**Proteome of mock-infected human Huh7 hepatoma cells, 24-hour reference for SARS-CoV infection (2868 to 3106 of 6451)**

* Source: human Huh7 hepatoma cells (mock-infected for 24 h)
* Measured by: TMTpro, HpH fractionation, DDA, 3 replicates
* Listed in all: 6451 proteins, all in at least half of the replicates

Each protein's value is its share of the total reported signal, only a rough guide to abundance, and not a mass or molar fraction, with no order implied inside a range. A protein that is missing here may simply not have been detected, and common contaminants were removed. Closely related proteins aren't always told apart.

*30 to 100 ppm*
* ABCC4 – ATP-binding cassette sub-family C member 4
* ABHD16A – Phosphatidylserine lipase ABHD16A
* ABLIM1 – Actin-binding LIM protein 1
* AGPAT1 – 1-acyl-sn-glycerol-3-phosphate acyltransferase alpha
* ALAS1 – 5-aminolevulinate synthase, non-specific, mitochondrial
* ANAPC5 – Anaphase-promoting complex subunit 5
* ANKLE2 – Ankyrin repeat and LEM domain-containing protein 2
* ANKZF1 – tRNA endonuclease ANKZF1
* ANXA13 – Annexin A13
* ARAP1 – Arf-GAP with Rho-GAP domain, ANK repeat and PH domain-containing protein 1
* ARL3 – ADP-ribosylation factor-like protein 3
* ARPC5L – Actin-related protein 2/3 complex subunit 5-like protein
* ASF1A – Histone chaperone ASF1A
* ATG16L1 – Autophagy-related protein 16-1
* ATG3 – Ubiquitin-like-conjugating enzyme ATG3
* ATG9A – Autophagy-related protein 9A
* ATOX1 – Copper transport protein ATOX1
* ATP6V0A2 – V-type proton ATPase 116 kDa subunit a 2
* ATP6V1D – V-type proton ATPase subunit D
* ATRN – Attractin
* AURKB – Aurora kinase B
* BAG4 – BAG family molecular chaperone regulator 4
* BTAF1 – TATA-binding protein-associated factor 172
* BTF3L4 – Transcription factor BTF3 homolog 4
* BUD23 – 18S rRNA (guanine-N(7))-methyltransferase
* CAPNS1 – Calpain small subunit 1
* CASP7 – Caspase-7
* CCDC167 – Coiled-coil domain-containing protein 167
* CCDC88A – Girdin
* CCDC9 – Coiled-coil domain-containing protein 9
* CCNB1 – G2/mitotic-specific cyclin-B1
* CD276 – CD276 antigen
* CDCA8 – Borealin
* CDK9 – Cyclin-dependent kinase 9
* CDKN2AIP – CDKN2A-interacting protein
* CHEK2 – Serine/threonine-protein kinase Chk2
* CHMP1B – Charged multivesicular body protein 1b
* CHTOP – Chromatin target of PRMT1 protein
* CIRBP – Cold-inducible RNA-binding protein
* CLP1 – Polyribonucleotide 5'-hydroxyl-kinase Clp1
* CLPP – ATP-dependent Clp protease proteolytic subunit, mitochondrial
* CNOT11 – CCR4-NOT transcription complex subunit 11
* COL5A2 – Collagen alpha-2(V) chain
* COPS7A – COP9 signalosome complex subunit 7a
* CPPED1 – Serine/threonine-protein phosphatase CPPED1
* CWF19L1 – CWF19-like protein 1
* DCTN4 – Dynactin subunit 4
* DHX36 – ATP-dependent DNA/RNA helicase DHX36
* EHBP1 – EH domain-binding protein 1
* EHMT1 – Histone-lysine N-methyltransferase EHMT1
* EIF3K – Eukaryotic translation initiation factor 3 subunit K
* ELP2 – Elongator complex protein 2
* EMC3 – ER membrane protein complex subunit 3
* ENOPH1 – Enolase-phosphatase E1
* ERAL1 – GTPase Era, mitochondrial
* ERBIN – Erbin
* EXOC5 – Exocyst complex component 5
* EXOSC3 – Exosome complex component RRP40
* EXOSC4 – Exosome complex component RRP41
* FAHD2A – Oxaloacetate tautomerase FAHD2A, mitochondrial
* FBXO22 – F-box only protein 22
* FMNL2 – Formin-like protein 2
* FMR1 – Fragile X messenger ribonucleoprotein 1
* FOXK1 – Forkhead box protein K1
* FOXK2 – Forkhead box protein K2
* FRRS1 – Ferric-chelate reductase 1
* GABARAPL2 – Gamma-aminobutyric acid receptor-associated protein-like 2
* GATAD2B – Transcriptional repressor p66-beta
* GHDC – GH3 domain-containing protein
* GINS3 – DNA replication complex GINS protein PSF3
* GNAI3 – Guanine nucleotide-binding protein G(i) subunit alpha-3
* GNL3L – Guanine nucleotide-binding protein-like 3-like protein
* GOLM2 – Protein GOLM2
* GOSR2 – Golgi SNAP receptor complex member 2
* GPD1L – Glycerol-3-phosphate dehydrogenase 1-like protein
* GTF2B – Transcription initiation factor IIB
* GTPBP10 – GTP-binding protein 10
* H1-3 – Histone H1.3
* HEBP2 – Heme-binding protein 2
* HIRA – Protein HIRA
* HMGCS2 – Hydroxymethylglutaryl-CoA synthase, mitochondrial
* HSCB – Iron-sulfur cluster co-chaperone protein HscB
* HSPBP1 – Hsp70-binding protein 1
* IMP3 – U3 small nucleolar ribonucleoprotein protein IMP3
* IMP4 – U3 small nucleolar ribonucleoprotein protein IMP4
* IMPA2 – Inositol monophosphatase 2
* INTS13 – Integrator complex subunit 13
* INTS4 – Integrator complex subunit 4
* ISG15 – Ubiquitin-like protein ISG15
* JAK1 – Tyrosine-protein kinase JAK1
* JMJD6 – Bifunctional arginine demethylase and lysyl-hydroxylase JMJD6
* JPT2 – Jupiter microtubule associated homolog 2
* KDM6A – Lysine-specific demethylase 6A
* KIDINS220 – Kinase D-interacting substrate of 220 kDa
* KIF1C – Kinesin-like protein KIF1C
* KIF22 – Kinesin-like protein KIF22
* KIF2C – Kinesin-like protein KIF2C
* KIF7 – Kinesin-like protein KIF7
* LAD1 – Ladinin-1
* LGALS2 – Galectin-2
* LLGL1 – Lethal(2) giant larvae protein homolog 1
* LPP – Lipoma-preferred partner
* LRRC8A – Volume-regulated anion channel subunit LRRC8A
* LSM14B – Protein LSM14 homolog B
* LTV1 – Protein LTV1 homolog
* LYPLA1 – Acyl-protein thioesterase 1
* LYZ – Lysozyme C
* LZIC – Protein LZIC
* MAP1S – Microtubule-associated protein 1S
* MAP2K6 – Dual specificity mitogen-activated protein kinase kinase 6
* MAPK14 – Mitogen-activated protein kinase 14
* MAPRE2 – Microtubule-associated protein RP/EB family member 2
* MED14 – Mediator of RNA polymerase II transcription subunit 14
* MED24 – Mediator of RNA polymerase II transcription subunit 24
* MEP1A – Meprin A subunit alpha
* MGAT2 – Alpha-1,6-mannosyl-glycoprotein 2-beta-N-acetylglucosaminyltransferase
* MGST2 – Microsomal glutathione S-transferase 2
* MMP15 – Matrix metalloproteinase-15
* MPZL1 – Myelin protein zero-like protein 1
* MRPL21 – Large ribosomal subunit protein bL21m
* MRPL22 – Large ribosomal subunit protein uL22m
* MRPL41 – Large ribosomal subunit protein mL41
* MRPL49 – Large ribosomal subunit protein mL49
* MRPL58 – Large ribosomal subunit protein mL62
* MRPS12 – Small ribosomal subunit protein uS12m
* MRPS28 – Small ribosomal subunit protein bS1m
* MSI1 – RNA-binding protein Musashi homolog 1
* MSTO1 – Protein misato homolog 1
* MYORG – Myogenesis-regulating glycosidase
* NAE1 – NEDD8-activating enzyme E1 regulatory subunit
* NAGK – N-acetyl-D-glucosamine kinase
* NAPRT – Nicotinate phosphoribosyltransferase
* NBEAL1 – Neurobeachin-like protein 1
* NBN – Nibrin
* NDUFB9 – NADH dehydrogenase [ubiquinone] 1 beta subcomplex subunit 9
* NDUFS8 – NADH dehydrogenase [ubiquinone] iron-sulfur protein 8, mitochondrial
* NELFCD – Negative elongation factor C/D
* NMD3 – 60S ribosomal export protein NMD3
* NOL9 – Polynucleotide 5'-hydroxyl-kinase NOL9
* NOSIP – Nitric oxide synthase-interacting protein
* NRBP1 – Nuclear receptor-binding protein
* NSUN5 – 28S rRNA (cytosine-C(5))-methyltransferase
* NT5DC3 – 5'-nucleotidase domain-containing protein 3
* NUP42 – Nucleoporin NUP42
* ODR4 – Protein odr-4 homolog
* OXNAD1 – Oxidoreductase NAD-binding domain-containing protein 1
* PAXBP1 – PAX3- and PAX7-binding protein 1
* PDCD4 – Programmed cell death protein 4
* PHAX – Phosphorylated adapter RNA export protein
* PHF6 – PHD finger protein 6
* PHLDB2 – Pleckstrin homology-like domain family B member 2
* PI4K2B – Phosphatidylinositol 4-kinase type 2-beta
* PI4KB – Phosphatidylinositol 4-kinase beta
* PIH1D1 – PIH1 domain-containing protein 1
* PISD – Phosphatidylserine decarboxylase proenzyme, mitochondrial
* PLS1 – Plastin-1
* PPME1 – Protein phosphatase methylesterase 1
* PPP4R3A – Serine/threonine-protein phosphatase 4 regulatory subunit 3A
* PRIM2 – DNA primase large subunit
* PTK2 – Focal adhesion kinase 1
* PTPRK – Receptor-type tyrosine-protein phosphatase kappa
* PTRH2 – Peptidyl-tRNA hydrolase 2, mitochondrial
* QRICH1 – Transcriptional regulator QRICH1
* RAB9A – Ras-related protein Rab-9A
* RABEP1 – Rab GTPase-binding effector protein 1
* RAP1GDS1 – Rap1 GTPase-GDP dissociation stimulator 1
* RCOR1 – REST corepressor 1
* RELA – Transcription factor p65
* RHOG – Rho-related GTP-binding protein RhoG
* RHPN2 – Rhophilin-2
* RPS29 – Small ribosomal subunit protein uS14
* SBF1 – Myotubularin-related protein 5
* SCAF8 – SR-related and CTD-associated factor 8
* SCLY – Selenocysteine lyase
* SCO2 – Protein SCO2 homolog, mitochondrial
* SCPEP1 – Retinoid-inducible serine carboxypeptidase
* SDC1 – Syndecan-1
* SDC2 – Syndecan-2
* SDF2 – Stromal cell-derived factor 2
* SEPHS2 – Selenide, water dikinase 2
* SETD2 – Histone-lysine N-methyltransferase SETD2
* SH3GLB1 – Endophilin-B1
* SIRPA – Tyrosine-protein phosphatase non-receptor type substrate 1
* SLC38A1 – Sodium-coupled neutral amino acid symporter 1
* SLC38A10 – Solute carrier family 38 member 10
* SLC4A2 – Anion exchange protein 2
* SMIM12 – Small integral membrane protein 12
* SMNDC1 – Survival of motor neuron-related-splicing factor 30
* SNX9 – Sorting nexin-9
* SORBS1 – Sorbin and SH3 domain-containing protein 1
* SPAG5 – Sperm-associated antigen 5
* SPOUT1 – 28S rRNA (uridine-N(3))-methyltransferase
* SPTLC3 – Serine palmitoyltransferase 3
* SPTY2D1 – Protein SPT2 homolog
* SSU72 – RNA polymerase II subunit A C-terminal domain phosphatase SSU72
* STAU2 – Double-stranded RNA-binding protein Staufen homolog 2
* STK26 – Serine/threonine-protein kinase 26
* STX4 – Syntaxin-4
* STXBP1 – Syntaxin-binding protein 1
* SULT1A1 – Sulfotransferase 1A1
* SULT2A1 – Sulfotransferase 2A1
* SUZ12 – Polycomb protein SUZ12
* SWAP70 – Switch-associated protein 70
* SYVN1 – E3 ubiquitin-protein ligase synoviolin
* TAF6 – Transcription initiation factor TFIID subunit 6
* TBCD – Tubulin-specific chaperone D
* TCF25 – Ribosome quality control complex subunit TCF25
* TERF2 – Telomeric repeat-binding factor 2
* TFB1M – Dimethyladenosine transferase 1, mitochondrial
* TGFBI – Transforming growth factor-beta-induced protein ig-h3
* TIMM29 – Mitochondrial import inner membrane translocase subunit Tim29
* TJP3 – Tight junction protein ZO-3
* TMEM165 – Putative divalent cation/proton antiporter TMEM165
* TMEM38B – Trimeric intracellular cation channel type B
* TMEM70 – Transmembrane protein 70, mitochondrial
* TMEM97 – Sigma intracellular receptor 2
* TOMM20 – Mitochondrial import receptor subunit TOM20 homolog
* TPP1 – Tripeptidyl-peptidase 1
* TRAPPC3 – Trafficking protein particle complex subunit 3
* TRMT1L – tRNA (guanine(27)-N(2))-dimethyltransferase
* TRMT5 – tRNA (guanine(37)-N(1))-methyltransferase
* TSNAX – Translin-associated protein X
* TTC13 – Tetratricopeptide repeat protein 13
* TTYH3 – Protein tweety homolog 3
* TUBB4A – Tubulin beta-4A chain
* UAP1 – UDP-N-acetylhexosamine pyrophosphorylase
* UAP1L1 – UDP-N-acetylhexosamine pyrophosphorylase-like protein 1
* UBE2E1 – Ubiquitin-conjugating enzyme E2 E1
* UBL4A – Ubiquitin-like protein 4A
* UFM1 – Ubiquitin-fold modifier 1
* UQCR10 – Cytochrome b-c1 complex subunit 9
* VKORC1L1 – Vitamin K epoxide reductase complex subunit 1-like protein 1
* VPS33A – Vacuolar protein sorting-associated protein 33A
* WAC – WW domain-containing adapter protein with coiled-coil
* WIPF2 – WAS/WASL-interacting protein family member 2
* YTHDF2 – YTH domain-containing family protein 2
* ZC3H7B – Zinc finger CCCH domain-containing protein 7B
* ZMYM2 – Zinc finger MYM-type protein 2
* ZRANB2 – Zinc finger Ran-binding domain-containing protein 2